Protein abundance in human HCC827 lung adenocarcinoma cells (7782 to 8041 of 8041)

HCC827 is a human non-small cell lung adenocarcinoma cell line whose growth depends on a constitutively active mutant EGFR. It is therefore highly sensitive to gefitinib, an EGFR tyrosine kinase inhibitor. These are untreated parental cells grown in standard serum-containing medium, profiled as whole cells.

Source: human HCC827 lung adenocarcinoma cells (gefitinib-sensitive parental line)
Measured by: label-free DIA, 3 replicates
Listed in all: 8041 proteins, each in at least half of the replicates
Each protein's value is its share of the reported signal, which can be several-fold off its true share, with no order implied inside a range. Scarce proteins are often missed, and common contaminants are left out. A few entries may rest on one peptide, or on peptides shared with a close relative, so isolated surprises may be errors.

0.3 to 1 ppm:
AASDH, Beta-alanine-activating enzyme
ABAT, 4-aminobutyrate aminotransferase, mitochondrial
ABCC10, ATP-binding cassette sub-family C member 10
ACSS1, Acetyl-coenzyme A synthetase 2-like, mitochondrial
AFAP1L1, Actin filament-associated protein 1-like 1
AFF1, AF4/FMR2 family member 1
APBB1, Amyloid beta precursor protein binding family B member 1
ARF3, ADP-ribosylation factor 3
ARHGAP44, Rho GTPase-activating protein 44
ARHGEF35, Rho guanine nucleotide exchange factor 35
ASB3, Ankyrin repeat and SOCS box protein 3
ATP1A2, Sodium/potassium-transporting ATPase subunit alpha-2
ATXN7L3B, Ataxin-7-like protein 3B
BAP1, Ubiquitin carboxyl-terminal hydrolase BAP1
BDP1, Transcription factor TFIIIB component B'' homolog
C2CD2, C2 domain-containing protein 2
CADM4, Cell adhesion molecule 4
CASKIN2, Caskin-2
CCT6B, T-complex protein 1 subunit zeta-2
CD302, CD302 antigen
CDC42EP2, Cdc42 effector protein 2
CDK10, Cyclin-dependent kinase 10
CDK17, Cyclin-dependent kinase 17
CDKN2B, Cyclin-dependent kinase 4 inhibitor B
CERCAM, Inactive glycosyltransferase 25 family member 3
CERS5, Ceramide synthase 5
CFLAR, CASP8 and FADD-like apoptosis regulator
CLIP4, CAP-Gly domain-containing linker protein 4
CMTM6, CKLF-like MARVEL transmembrane domain-containing protein 6
CNST, Consortin
CUL9, Cullin-9
DAB2IP, Disabled homolog 2-interacting protein
DCLK1, Serine/threonine-protein kinase DCLK1
DGKQ, Diacylglycerol kinase theta
DHRS13, Dehydrogenase/reductase SDR family member 13
DNAJC14, DnaJ homolog subfamily C member 14
DOP1A, Protein DOP1A
EFNB1, Ephrin-B1
ENPP5, Ectonucleotide pyrophosphatase/phosphodiesterase family member 5
EOLA1/EOLA2, Protein EOLA1
ERF, ETS domain-containing transcription factor ERF
ETV3, ETS translocation variant 3
EVA1B, Protein eva-1 homolog B
EXOG, Nuclease EXOG, mitochondrial
FABP5P3, Putative fatty acid-binding protein 5-like protein 3
FBXL4, F-box/LRR-repeat protein 4
FBXO33, F-box only protein 33
FEZ2, Fasciculation and elongation protein zeta-2
FIZ1, Flt3-interacting zinc finger protein 1
FKBP7, Peptidyl-prolyl cis-trans isomerase FKBP7
FSTL1, Follistatin-related protein 1
GID4, Glucose-induced degradation protein 4 homolog
GJC1, Gap junction gamma-1 protein
GLB1L2, Beta-galactosidase-1-like protein 2
HASPIN, Serine/threonine-protein kinase haspin
IFT46, Intraflagellar transport protein 46 homolog
IKBKE, Inhibitor of nuclear factor kappa-B kinase subunit epsilon
IPP, Actin-binding protein IPP
ITPRIP, Inositol 1,4,5-trisphosphate receptor-interacting protein
JMJD7, Bifunctional peptidase and (3S)-lysyl hydroxylase JMJD7
KBTBD3, Kelch repeat and BTB domain-containing protein 3
KBTBD6, Kelch repeat and BTB domain-containing protein 6
LITAF, Lipopolysaccharide-induced tumor necrosis factor-alpha factor
LMO4, LIM domain transcription factor LMO4
LPAR2, Lysophosphatidic acid receptor 2
LRP5, Low-density lipoprotein receptor-related protein 5
LTO1, Protein LTO1 homolog
MDFIC, MyoD family inhibitor domain-containing protein
METTL8, tRNA N(3)-cytidine methyltransferase METTL8, mitochondrial
MIS18A, Protein Mis18-alpha
MPLKIP, M-phase-specific PLK1-interacting protein
MT1X, Metallothionein-1X
NAB1, NGFI-A-binding protein 1
NCOA4, Nuclear receptor coactivator 4
NEBL, Nebulette
NGRN, Neugrin
NSUN3, tRNA (cytosine(34)-C(5))-methyltransferase, mitochondrial
OAF, Out at first protein homolog
OXTR, Oxytocin receptor
PCMTD1, Protein-L-isoaspartate O-methyltransferase domain-containing protein 1
PDP2, [Pyruvate dehydrogenase [acetyl-transferring]]-phosphatase 2, mitochondrial
PEAK1, Inactive tyrosine-protein kinase PEAK1
PKN3, Serine/threonine-protein kinase N3
PLA2G12A, Group XIIA secretory phospholipase A2
PLEKHG4, Puratrophin-1
PLEKHM2, Pleckstrin homology domain-containing family M member 2
PLXNA2, Plexin-A2
POLI, DNA polymerase iota
POMT2, Protein O-mannosyl-transferase 2
PRKD3, Serine/threonine-protein kinase D3
PRR5, Proline-rich protein 5
PRSS8, Prostasin
PTPRH, Receptor-type tyrosine-protein phosphatase H
PTS, 6-pyruvoyl tetrahydrobiopterin synthase
RERE, Arginine-glutamic acid dipeptide repeats protein
REXO1, RNA exonuclease 1 homolog
RGL2, Ral guanine nucleotide dissociation stimulator-like 2
RHOQ, Rho-related GTP-binding protein RhoQ
RNF168, E3 ubiquitin-protein ligase RNF168
RNF4, E3 ubiquitin-protein ligase RNF4
RNF41, E3 ubiquitin-protein ligase NRDP1
RTEL1, Regulator of telomere elongation helicase 1
RTTN, Rotatin
RYBP, RING1 and YY1-binding protein
SARAF, Store-operated calcium entry-associated regulatory factor
SDHAF1, Succinate dehydrogenase assembly factor 1, mitochondrial
SEC61A2, Protein transport protein Sec61 subunit alpha isoform 2
SIDT2, SID1 transmembrane family member 2
SIRT7, NAD-dependent protein deacetylase sirtuin-7
SLC25A43, Solute carrier family 25 member 43
SLC25A52, Mitochondrial nicotinamide adenine dinucleotide transporter SLC25A52
SLC2A13, Proton myo-inositol cotransporter
SLC66A3, Solute carrier family 66 member 3
SLC7A11, Cystine/glutamate transporter
SLFN13, Schlafen family member 13
SNAPC1, snRNA-activating protein complex subunit 1
SNTB1, Beta-1-syntrophin
SNX21, Sorting nexin-21
ST6GAL1, Beta-galactoside alpha-2,6-sialyltransferase 1
STARD5, StAR-related lipid transfer protein 5
STX2, Syntaxin-2
TADA2A, Transcriptional adapter 2-alpha
TFPI2, Tissue factor pathway inhibitor 2
THAP11, THAP domain-containing protein 11
THBD, Thrombomodulin
THEMIS2, Protein THEMIS2
TINF2, TERF1-interacting nuclear factor 2
TLE5, TLE family member 5
TMEM131L, Transmembrane protein 131-like
TMEM141, Transmembrane protein 141
TMEM163, Transmembrane protein 163
TMEM9B, Transmembrane protein 9B
TMPPE, Transmembrane protein with metallophosphoesterase domain
TNFRSF10D, Tumor necrosis factor receptor superfamily member 10D
TREX1, Three-prime repair exonuclease 1
TROAP, Tastin
TSKU, Tsukushi
ULK1, Serine/threonine-protein kinase ULK1
USP18, Ubl carboxyl-terminal hydrolase 18
USP42, Ubiquitin carboxyl-terminal hydrolase 42
VAMP4, Vesicle-associated membrane protein 4
VPS37C, Vacuolar protein sorting-associated protein 37C
VWA1, von Willebrand factor A domain-containing protein 1
WFDC2, WAP four-disulfide core domain protein 2
YAF2, YY1-associated factor 2
ZBTB24, Zinc finger and BTB domain-containing protein 24
ZBTB41, Zinc finger and BTB domain-containing protein 41
ZDHHC14, Palmitoyltransferase ZDHHC14
ZFHX3, Zinc finger homeobox protein 3
ZFP82, Zinc finger protein 82 homolog
ZFY/ZFX, Zinc finger Y-chromosomal protein
ZMAT5, Zinc finger matrin-type protein 5
ZNF100, Zinc finger protein 100
ZNF107, Zinc finger protein 107
ZNF12, Zinc finger protein 12
ZNF184, Zinc finger protein 184
ZNF329, Zinc finger protein 329
ZNF362, Zinc finger protein 362
ZNF43, Zinc finger protein 43
ZNF44, Zinc finger protein 44
ZNF526, Zinc finger protein 526
ZNF580, Zinc finger protein 580
ZSCAN25, Zinc finger and SCAN domain-containing protein 25

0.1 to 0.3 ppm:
ABHD2, Monoacylglycerol lipase ABHD2
ACD, Adrenocortical dysplasia protein homolog
ALKBH2, DNA oxidative demethylase ALKBH2
ALKBH6, Probable RNA/DNA demethylase ALKBH6
ARV1, Protein ARV1
ATG10, Ubiquitin-like-conjugating enzyme ATG10
BTG1, Protein BTG1
CDT1, DNA replication factor Cdt1
CHST4, Carbohydrate sulfotransferase 4
EGR1, Early growth response protein 1
EIF2AK1, Eukaryotic translation initiation factor 2-alpha kinase 1
ESCO2, N-acetyltransferase ESCO2
FAM210B, Protein FAM210B, mitochondrial
FRAS1, Extracellular matrix organizing protein FRAS1
GAB2, GRB2-associated-binding protein 2
HECA, Headcase protein homolog
HTD2, Hydroxyacyl-thioester dehydratase type 2, mitochondrial
HYAL2, Hyaluronidase-2
IFT81, Intraflagellar transport protein 81 homolog
KDM4C, Lysine-specific demethylase 4C
KLF3, Krueppel-like factor 3
L3MBTL2, Lethal(3)malignant brain tumor-like protein 2
LARP6, La-related protein 6
LRIG2, Leucine-rich repeats and immunoglobulin-like domains protein 2
LZTS3, Leucine zipper putative tumor suppressor 3
MAGEA2, Melanoma-associated antigen 2
MCTP2, Multiple C2 and transmembrane domain-containing protein 2
MKRN1, E3 ubiquitin-protein ligase makorin-1
MROH6, Maestro heat-like repeat-containing protein family member 6
MSANTD3, Myb/SANT-like DNA-binding domain-containing protein 3
MYC, Myc proto-oncogene protein
OTX1, Homeobox protein OTX1
OVOL2, Transcription factor Ovo-like 2
PHF1, PHD finger protein 1
PLEKHA8, Pleckstrin homology domain-containing family A member 8
PODXL2, Podocalyxin-like protein 2
POLM, DNA-directed DNA/RNA polymerase mu
POLR3K, DNA-directed RNA polymerase III subunit RPC10
PPP1R35, Protein phosphatase 1 regulatory subunit 35
RAD51D, DNA repair protein RAD51 homolog 4
RGS12, Regulator of G-protein signaling 12
RRAGD, Ras-related GTP-binding protein D
SLC6A11, Sodium- and chloride-dependent GABA transporter 3
SLX4IP, Protein SLX4IP
SPHK2, Sphingosine kinase 2
SPRTN, DNA-dependent metalloprotease SPRTN
SUPT20H, Transcription factor SPT20 homolog
SUPT3H, Transcription initiation protein SPT3 homolog
SYNE4, Nesprin-4
TAF13, Transcription initiation factor TFIID subunit 13
THBS4, Thrombospondin-4
TMEM14DP/TMEM14B, Transmembrane protein 14DP
TMEM35B, Transmembrane protein 35B
TTC12, Tetratricopeptide repeat protein 12
ULBP3, UL16-binding protein 3
USP12, Ubiquitin carboxyl-terminal hydrolase 12
WDR25, WD repeat-containing protein 25
ZFP1, Zinc finger protein 1 homolog
ZNF165, Zinc finger protein 165
ZNF446, Zinc finger protein 446
ZNF652, Zinc finger protein 652
ZNF8, Zinc finger protein 8
ZSCAN26, Zinc finger and SCAN domain-containing protein 26

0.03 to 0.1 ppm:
ALOXE3, Hydroperoxide isomerase ALOXE3
ARL4A, ADP-ribosylation factor-like protein 4A
BRF2, Transcription factor IIIB 50 kDa subunit
C6orf136, Uncharacterized protein C6orf136
CCDC117, Coiled-coil domain-containing protein 117
CDK11A, Cyclin-dependent kinase 11A
CDKL5, Cyclin-dependent kinase-like 5
CLOCK, Circadian locomoter output cycles protein kaput
EFNB2, Ephrin-B2
FMN2, Formin-2
FRRS1, Ferric-chelate reductase 1
FRS2, Fibroblast growth factor receptor substrate 2
GPATCH2L, G patch domain-containing protein 2-like
KALRN, Kalirin
KXD1, KxDL motif-containing protein 1
MAGED4, Melanoma-associated antigen D4
MTF1, Metal regulatory transcription factor 1
NAA80, N-alpha-acetyltransferase 80
PGAM4, Probable phosphoglycerate mutase 4
PLEKHH3, Pleckstrin homology domain-containing family H member 3
RNF19A, E3 ubiquitin-protein ligase RNF19A
SLC25A39, Mitochondrial glutathione transporter SLC25A39
SLC39A3, Zinc transporter ZIP3
SNAPC5, snRNA-activating protein complex subunit 5
TCIM, Transcriptional and immune response regulator
TEAD4, Transcriptional enhancer factor TEF-3
TRIM44, Tripartite motif-containing protein 44
ZBED1, E3 SUMO-protein ligase ZBED1
ZNF586, Zinc finger protein 586

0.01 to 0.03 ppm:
MT1B, Metallothionein-1B
NUDT7, Peroxisomal coenzyme A diphosphatase NUDT7
PDE5A, cGMP-specific 3',5'-cyclic phosphodiesterase
ZNF260, Zinc finger protein 260
ZNF883, Zinc finger protein 883